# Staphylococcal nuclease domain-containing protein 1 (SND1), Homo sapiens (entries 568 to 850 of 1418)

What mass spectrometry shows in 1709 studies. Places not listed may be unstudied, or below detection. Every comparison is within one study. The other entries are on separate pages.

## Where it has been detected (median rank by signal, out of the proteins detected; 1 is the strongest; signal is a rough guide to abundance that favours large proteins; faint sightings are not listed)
* PEO1 cells; rank 440 of 6300 (1 study)
* fibroblastic foci; rank 250 of 2000 (2 studies, 220 to 280)
* BLM cells; rank 490 of 7700 (1 study)
* trophectoderm-like cells; rank 520 of 8600 (1 study)
* MCF10A cells; rank 320 of 3400 (11 studies, middle half 220 to 410)
* pluripotent stem cells; rank 420 of 5600 (1 study)
* T47D cells; rank 360 of 4300 (8 studies, middle half 260 to 690)
* jejunal enteroids; rank 460 of 6700 (1 study)
* induced regulatory T cells; rank 330 of 3500 (1 study)
* brainstem organoids; rank 310 of 3000 (1 study)
* endometrial organoids; rank 180 of 1100 (1 study)
* RCC4 cells; rank 450 of 6300 (1 study)
* HK-2 cells; rank 390 of 4600 (2 studies, 320 to 450)
* sonicate fluid; rank 300 of 2700 (1 study)
* NCI-H2030 cells; rank 430 of 5600 (2 studies, 390 to 460)
* Caki-2 cells; rank 260 of 2100 (2 studies, 200 to 320)
* CD3+ T cells; rank 320 of 3100 (1 study)
* bone marrow-derived mesenchymal stromal cells; rank 150 of 650 (1 study)
* SK-MEL-239 cells; rank 390 of 4700 (1 study)
* H4 neuroglioma cells; rank 340 of 3500 (1 study)
* mobilized peripheral blood CD34+ cells; rank 520 of 8300 (1 study)
* thymus; rank 320 of 3100 (1 study)
* H1299 cells; rank 490 of 7300 (3 studies, 410 to 620)
* LM3 cells; rank 420 of 5300 (1 study)
* BT40 cells; rank 390 of 4600 (1 study)
* leukemic stem/progenitor cells; rank 510 of 7800 (1 study)
* SK-HEP-1 cells; rank 350 of 3600 (1 study)
* SKOV3-IP1 cells; rank 460 of 6300 (1 study)
* prostate; rank 290 of 2500 (4 studies, 190 to 1200)
* circulating osteoprogenitor cells; rank 310 of 2900 (1 study)
* distal colon; rank 230 of 1600 (1 study)
* oral squamous cell carcinoma; rank 400 of 4600 (1 study)
* kidney cortex; rank 330 of 3100 (3 studies, 62 to 540)
* OE19 cells; rank 340 of 3200 (1 study)
* spleen; rank 340 of 3200 (1 study)
* podocytes; rank 310 of 2700 (2 studies, 260 to 360)
* HEK293T cells (Homo sapiens with Human immunodeficiency virus 1); rank 170 of 800 (1 study)
* DLD-1 cells; rank 380 of 3800 (9 studies, middle half 270 to 420)
* pancreatic tumor stroma; rank 270 of 1900 (1 study)
* pluripotent stem cell-derived neurons; rank 390 of 4100 (1 study)
* prefrontal cortex; rank 560 of 8500 (1 study)
* Merkel cell carcinoma xenograft tumor (Homo sapiens with Mus musculus); rank 630 of 11000 (1 study)
* HEK293T cells (Homo sapiens with Human immunodeficiency virus 2); rank 180 of 820 (1 study)
* ileum; rank 370 of 3500 (1 study)
* HEK293A cells; rank 410 of 4400 (1 study)
* SK-MEL-147 cells; rank 550 of 8000 (1 study)
* regulatory T cells; rank 340 of 3100 (1 study)
* vertebra; rank 470 of 5700 (1 study)
* NLF cells; rank 370 of 3600 (1 study)
* cerebral organoids; rank 460 of 5400 (9 studies, middle half 220 to 720)
* A431 cells; rank 490 of 6200 (4 studies, 190 to 700)
* KGN cells; rank 400 of 4100 (3 studies, 150 to 690)
* SEM cells; rank 570 of 8100 (1 study)
* LPS141 cells; rank 510 of 6600 (1 study)
* NIH:OVCAR-3 cells; rank 440 of 4900 (1 study)
* platelets; rank 350 of 3100 (7 studies, 150 to 560)
* conventional CD4+ T cells; rank 350 of 3000 (1 study)
* iPSC-derived midbrain progenitor cells; rank 520 of 6700 (1 study)
* thoracic aorta; rank 520 of 6800 (1 study)
* AML cells; rank 490 of 6000 (3 studies, 260 to 610)
* primary hepatocytes; rank 450 of 4900 (3 studies, 360 to 730)
* small airway; rank 330 of 2600 (1 study)
* SK-N-BE(2)-C cells; rank 440 of 4700 (1 study)
* nasal mucosa; rank 320 of 2400 (2 studies, 120 to 510)
* prostate cancer organoids; rank 540 of 7100 (1 study)
* IMR-90 cells; rank 560 of 7500 (1 study)
* microglia; rank 550 of 7200 (1 study)
* mature scar; rank 240 of 1400 (1 study)
* myotubes; rank 330 of 2500 (3 studies, 290 to 580)
* midbrain organoids; rank 430 of 4400 (2 studies, 300 to 570)
* H1975 cells; rank 360 of 3000 (1 study)
* mammary epithelial and breast cancer cell lines; rank 430 of 4300 (1 study)
* proximal colon; rank 260 of 1600 (1 study)
* cytotrophoblast progenitor cells; rank 360 of 2900 (1 study)
* imBMEP-A cells; rank 390 of 3500 (1 study)
* HEL cells; rank 490 of 5500 (1 study)
* OE33 cells; rank 450 of 4600 (2 studies, 330 to 570)
* epidermis of skin equivalent; rank 400 of 3700 (1 study)
* pancreatic ductal adenocarcinoma cells; rank 250 of 1400 (1 study)
* MUTZ-3 cells; rank 430 of 4200 (1 study)
* adipose tissue mast cells; rank 370 of 3000 (1 study)
* hepatocyte spheroids; rank 380 of 3200 (3 studies, 350 to 480)
* HPAF-II cells; rank 350 of 2700 (3 studies, 350 to 380)
* AC16 cells; rank 550 of 6500 (2 studies, 400 to 690)
* SCC61 cells; rank 390 of 3300 (1 study)
* NUGC cells; rank 320 of 2200 (1 study)
* pelvis; rank 500 of 5400 (1 study)
* MKL-1 cells (Homo sapiens with Merkel cell polyomavirus); rank 430 of 3900 (1 study)
* ascending colon; rank 330 of 2300 (1 study)
* A1847 cells; rank 460 of 4400 (1 study)
* pelvis bone marrow; rank 510 of 5500 (1 study)
* CD8+ T cell clones; rank 370 of 2800 (1 study)
* induced neurons; rank 530 of 5900 (5 studies, 370 to 870)
* transplanted colon organoids; rank 470 of 4700 (1 study)
* meningioma; rank 280 of 1600 (2 studies, 190 to 360)
* H1688 cells; rank 320 of 2200 (1 study)
* A375R cells; rank 530 of 5600 (1 study)
* pancreatic ductal adenocarcinoma xenograft (Homo sapiens with Mus musculus); rank 370 of 2800 (1 study)
* C3A cells; rank 420 of 3400 (1 study)
* bone marrow; rank 440 of 3800 (2 studies, 240 to 640)
* neuroblastoma cells; rank 280 of 1600 (3 studies, 170 to 320)
* placenta; rank 280 of 1600 (3 studies, 73 to 610)
* vertebra bone marrow; rank 530 of 5400 (1 study)
* NT2 cells; rank 560 of 6100 (2 studies, 510 to 620)
* rectal cancer; rank 460 of 4000 (1 study)
* nasal epithelium ALI culture (Homo sapiens with Severe acute respiratory syndrome coronavirus 2); rank 470 of 4300 (1 study)
* pancreatic cancer cell lines; rank 430 of 3500 (1 study)
* chronic lymphocytic leukemia cells; rank 450 of 3800 (3 studies, 160 to 510)
* SK-OV-3 cells; rank 480 of 4400 (4 studies, 370 to 840)
* BJ fibroblasts; rank 360 of 2500 (1 study)
* iPSC-derived microglia; rank 510 of 4800 (4 studies, 100 to 600)
* MO3.13 cells; rank 310 of 1800 (4 studies, 120 to 550)
* EBC-1 cells; rank 520 of 5000 (2 studies, 400 to 640)
* dentate gyrus; rank 520 of 4900 (1 study)
* monocyte-derived dendritic cells; rank 340 of 2100 (1 study)
* MDA-MB-415 cells; rank 470 of 4000 (1 study)
* intermediate monocytes; rank 480 of 4100 (1 study)
* neural stem cell spheroids; rank 380 of 2600 (1 study)
* ventricular zone; rank 380 of 2600 (1 study)
* gingival epithelial cells; rank 250 of 1100 (1 study)
* B cells; rank 400 of 2900 (3 studies, 190 to 410)
* esophagus; rank 400 of 2800 (6 studies, 170 to 600)
* nasal epithelium ALI culture; rank 500 of 4300 (1 study)
* skin mast cells; rank 410 of 2900 (1 study)
* stem cell-derived islets; rank 520 of 4700 (1 study)
* HaCaT cells; rank 370 of 2300 (10 studies, middle half 250 to 420)
* MKN cells; rank 360 of 2200 (1 study)
* skin; rank 440 of 3200 (12 studies, middle half 310 to 540)
* SUP-T1 cells; rank 400 of 2700 (2 studies, 180 to 620)
* Huh7 xenograft tumor (Homo sapiens with Mus musculus); rank 520 of 4400 (1 study)
* SeAx cells; rank 460 of 3500 (1 study)
* colon goblet cells; rank 640 of 6800 (1 study)
* gastric tumor tissue immune cells; rank 320 of 1600 (1 study)
* lung alveoli; rank 320 of 1700 (1 study)
* synovial fibroblasts; rank 500 of 4100 (2 studies, 170 to 840)
* SiHa cells; rank 300 of 1400 (1 study)
* adrenal medulla; rank 390 of 2400 (1 study)
* skull; rank 520 of 4200 (2 studies, 480 to 560)
* bile duct; rank 420 of 2800 (2 studies, 350 to 490)
* lymph node perfusate; rank 310 of 1500 (1 study)
* dermis; rank 400 of 2500 (2 studies, 380 to 430)
* intracellular in epithelial cells (Pseudomonas aeruginosa with Homo sapiens); rank 520 of 4200 (1 study)
* cartilage; rank 200 of 620 (1 study)
* lymph node; rank 360 of 2000 (1 study)
* H1944 cells; rank 420 of 2700 (1 study)
* BeWo b30 cells; rank 520 of 4000 (1 study)
* endometrium; rank 520 of 4000 (1 study)
* skin tumor; rank 660 of 6500 (1 study)
* HMEC-1 cells; rank 480 of 3300 (1 study)
* cardiac microtissue; rank 480 of 3300 (1 study)
* skin dermal-epidermal junction; rank 250 of 920 (1 study)
* breast; rank 400 of 2300 (6 studies, 170 to 1000)
* Purkinje cells; rank 490 of 3400 (1 study)
* IMR-32 cells; rank 480 of 3200 (1 study)
* glomerulus; rank 370 of 1800 (4 studies, 300 to 740)
* cortical neurons; rank 400 of 2200 (1 study)
* lung airway cells; rank 330 of 1500 (1 study)
* choroid plexus organoids; rank 700 of 6300 (1 study)
* olfactory mucosa; rank 510 of 3300 (1 study)
* BEAS-2B cells; rank 440 of 2500 (3 studies, 190 to 460)
* SNU-475 cells; rank 290 of 1000 (1 study)
* NBL-S cells; rank 560 of 3900 (1 study)
* gastric tumor stroma; rank 360 of 1500 (1 study)
* mural thrombus; rank 380 of 1700 (1 study)
* brainstem; rank 580 of 4000 (1 study)
* right atrium; rank 670 of 5200 (2 studies, 560 to 770)
* urinary bladder; rank 510 of 3100 (2 studies, 310 to 720)
* uterine fluid; rank 460 of 2400 (1 study)
* cortical plate; rank 470 of 2600 (1 study)
* epithelial cells; rank 500 of 2900 (1 study)
* adrenal gland; rank 740 of 6300 (3 studies, 690 to 850)
* iPSC-derived skeletal muscle cells; rank 320 of 1200 (1 study)
* glomeruli; rank 380 of 1600 (3 studies, 330 to 590)
* alveoli; rank 350 of 1400 (1 study)
* intrahepatic cholangiocarcinoma cell lines; rank 490 of 2700 (1 study)
* mammary xenograft tumor (Homo sapiens with Mus musculus); rank 860 of 8100 (1 study)
* WM989-A6-G3 cells; rank 160 of 280 (1 study)
* small intestine epithelium; rank 290 of 890 (1 study)
* menstrual blood-derived mesenchymal stem cells; rank 350 of 1300 (1 study)
* LGG275 astrocytoma cells; rank 710 of 5300 (1 study)
* uterosacral ligament; rank 290 of 870 (1 study)
* epidermis; rank 440 of 2100 (4 studies, 210 to 480)
* hippocampal graft (Homo sapiens with Mus musculus); rank 850 of 7600 (1 study)
* 143B cells; rank 660 of 4500 (1 study)
* breast lobules; rank 300 of 900 (1 study)
* amniotic fluid cells; rank 520 of 2700 (1 study)
* thyroid; rank 440 of 1900 (2 studies, 430 to 450)
* hematopoietic stem cells; rank 590 of 3500 (1 study)
* HepaRG cells; rank 470 of 2200 (3 studies, 180 to 470)
* gingiva; rank 380 of 1400 (1 study)
* breast milk; rank 220 of 460 (1 study)
* skull bone marrow; rank 670 of 4300 (1 study)
* kidney; rank 570 of 3100 (8 studies, middle half 510 to 810)
* brain organoids (Homo sapiens with Oropouche virus); rank 740 of 5200 (1 study)
* melanoma tumor; rank 540 of 2700 (1 study)
* intestinal organoid monolayers (Homo sapiens with microbial community); rank 830 of 6300 (1 study)
* bone marrow reticulocytes; rank 440 of 1700 (1 study)
* skin organoid epidermis; rank 890 of 7100 (1 study)
* iPSC-derived midbrain dopaminergic neurons; rank 870 of 6800 (2 studies, 540 to 1200)
* iPSC-derived dopaminergic neurons; rank 1000 of 8800 (1 study)
* left atrium; rank 780 of 5300 (1 study)
* umbilical cord blood; rank 510 of 2200 (1 study)
* LN-18 cells; rank 520 of 2300 (1 study)
* jejunal mucosa; rank 880 of 6400 (1 study)
* alveolar type 2 epithelial cells; rank 560 of 2600 (1 study)
* visceral adipose tissue; rank 530 of 2300 (3 studies, 500 to 980)
* colon submucosa/wall; rank 610 of 3000 (1 study)
* articular cartilage; rank 280 of 630 (3 studies, 220 to 900)
* premotor cortex; rank 680 of 3700 (1 study)
* terminal ileum; rank 440 of 1500 (1 study)
* colon cancer cells; rank 880 of 6100 (1 study)
* left atrial appendage; rank 530 of 2200 (1 study)
* Huh7 cells (Homo sapiens with Zika virus); rank 480 of 1800 (1 study)
* substantia nigra; rank 810 of 5000 (2 studies, 650 to 980)
* telencephalic organoids; rank 880 of 5900 (1 study)
* MDA-MB-436 cells; rank 470 of 1600 (1 study)
* OVCAR-8 cells; rank 910 of 6000 (3 studies, 280 to 1300)
* OSU-CLL cells; rank 340 of 840 (1 study)
* cerebellum; rank 720 of 3700 (5 studies, 130 to 1400)
* double-positive cells; rank 890 of 5800 (1 study)
* gingival crevicular fluid (Homo sapiens with microbial community); rank 590 of 2500 (1 study)
* sperm; rank 760 of 4000 (7 studies, 140 to 1800)
* subcutaneous adipose tissue; rank 670 of 3100 (4 studies, 350 to 1200)
* Huh7 cells (Homo sapiens with Dengue virus); rank 520 of 1800 (1 study)
* cardiac organoids; rank 890 of 5200 (2 studies, 700 to 1100)
* duodenum; rank 460 of 1300 (2 studies, 320 to 600)
* retina; rank 810 of 4100 (2 studies, 760 to 850)
* kidney organoids; rank 790 of 3800 (2 studies, 590 to 980)
* C-33 A cells; rank 470 of 1400 (1 study)
* esophageal epithelium; rank 640 of 2500 (1 study)
* neurons; rank 980 of 5800 (1 study)
* jejunal enterocytes; rank 1000 of 6200 (1 study)
* high-grade glioma; rank 780 of 3500 (2 studies, 720 to 840)
* perirhinal cortex; rank 930 of 4900 (1 study)
* soleus muscle; rank 910 of 4700 (2 studies, 260 to 1600)
* teratoma; rank 780 of 3400 (1 study)
* entorhinal cortex; rank 930 of 4800 (1 study)
* ovary; rank 810 of 3600 (2 studies, 610 to 1000)
* ileal surface epithelium; rank 440 of 1100 (1 study)
* reticulocytes; rank 470 of 1200 (1 study)
* CA1 region of hippocampus; rank 1000 of 5300 (1 study)
* aortic valve; rank 850 of 3800 (1 study)
* Huh7 cells (Homo sapiens with Poliovirus); rank 580 of 1800 (1 study)
* tear fluid; rank 760 of 3000 (5 studies, 590 to 1200)
* cerebral cortex; rank 1000 of 5500 (5 studies, 240 to 1200)
* tumor interstitial fluid; rank 660 of 2200 (1 study)
* meninges; rank 730 of 2800 (2 studies, 690 to 780)
* diffuse intrinsic pontine glioma cells; rank 720 of 2600 (1 study)
* neutrophils; rank 780 of 3100 (4 studies, 320 to 1800)
* mitral valve; rank 770 of 3000 (1 study)
* iPSC-derived neural stem cells (Homo sapiens with Dengue virus); rank 550 of 1500 (1 study)
* oocytes; rank 630 of 1900 (1 study)
* HCC1937 cells; rank 910 of 4100 (1 study)
* patient-derived glioblastoma cells; rank 920 of 4100 (1 study)
* brain; rank 960 of 4500 (4 studies, 460 to 1700)
* upper respiratory tract swabs (Homo sapiens with Severe acute respiratory syndrome coronavirus 2); rank 510 of 1200 (1 study)
* stratum corneum; rank 880 of 3500 (1 study)
* femoral artery; rank 900 of 3600 (1 study)
* mammary gland; rank 460 of 950 (1 study)
* differentiated SH-SY5Y cells; rank 540 of 1300 (1 study)
* thrombus; rank 640 of 1800 (2 studies, 490 to 780)
* temporal cortex; rank 1100 of 4800 (2 studies, 770 to 1300)
* heart; rank 1000 of 4200 (3 studies, 650 to 1400)
* hippocampus; rank 1000 of 4100 (4 studies, 670 to 1200)
* frontal cortex; rank 970 of 3900 (4 studies, 500 to 2000)
* frontal lobe; rank 850 of 3000 (1 study)
* carotid atherosclerotic plaque; rank 860 of 3000 (2 studies, 800 to 930)
* olfactory bulb; rank 870 of 3000 (2 studies, 840 to 890)
* heart left ventricle; rank 880 of 3100 (5 studies, 650 to 1700)
* white matter; rank 890 of 3100 (4 studies, 860 to 980)
* carotid artery; rank 750 of 2200 (1 study)
* skeletal muscle organoids; rank 510 of 920 (1 study)
* blood serum; rank 620 of 1300 (1 study)
* MCF7-TR cells; rank 620 of 1300 (1 study)
* blood neutrophils; rank 1000 of 3500 (10 studies, middle half 830 to 1100)
* right atrial appendage; rank 1100 of 3900 (1 study)
* blastocyst; rank 1300 of 5800 (1 study)
* amnion; rank 800 of 2100 (1 study)
* tonsil; rank 1100 of 3600 (2 studies, 870 to 1300)
* 2-cell embryo; rank 1400 of 6100 (1 study)
* iPSC-derived neural stem cells; rank 690 of 1500 (1 study)
* tubulointerstitium; rank 640 of 1300 (1 study)
* outer annulus fibrosus; rank 700 of 1500 (1 study)